Caenorhabditis elegans swd-2.2 – WD_REPEATS_REGION domain-containing protein

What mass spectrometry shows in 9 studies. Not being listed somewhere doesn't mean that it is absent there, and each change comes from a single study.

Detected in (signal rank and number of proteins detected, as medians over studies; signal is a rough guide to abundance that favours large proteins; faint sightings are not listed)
* whole body; rank 2800 of 5200 (2 studies, 2800 to 2900)
* whole organism; rank 2800 of 4500 (2 studies, 2600 to 3000)
* whole animal; rank 3200 of 5200 (2 studies, 3000 to 3400)

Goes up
* whole Caenorhabditis elegans worms; ufd-3 mutant vs wild type: 1.6-fold (n=3)
* whole adult Caenorhabditis elegans worms fed E. coli HT115; adult day 12 vs adult day 2, both control RNAi: 2.2-fold (n=5)
* 1-day-old adult Caenorhabditis elegans wild-type worms; cisplatin (300 ug/ml, 6 h) vs untreated: 2-fold (n=4)

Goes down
* soluble fraction of lysate from non-synchronized hsp-17 deletion Caenorhabditis elegans heated at 37 °C; added Sip1 vs no added chaperone: 1.6-fold (n=4)

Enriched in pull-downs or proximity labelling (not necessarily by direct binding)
* oligo(dT) pull-downs from young adult vhl-1(ok161) mutant Caenorhabditis elegans worms; UV-crosslinked vs non-crosslinked oligo(dT) capture, vhl-1(ok161) mutant: quantified only in vhl-1 crosslinked (n=2)